**Sus scrofa A0A480W6C8 – Collagen alpha-2(VI) chain**

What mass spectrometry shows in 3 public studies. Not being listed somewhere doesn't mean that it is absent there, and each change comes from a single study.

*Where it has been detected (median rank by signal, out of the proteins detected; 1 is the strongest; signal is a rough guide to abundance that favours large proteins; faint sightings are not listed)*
- small intestine submucosa: #4 of 1300 (1 study)
- vocal fold: #31 of 1600 (1 study)
- heart: #150 of 1400 (1 study)

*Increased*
- backfat of Ningxiang barrow pigs; 360 days vs 60 days of age: 1.4× (n=3)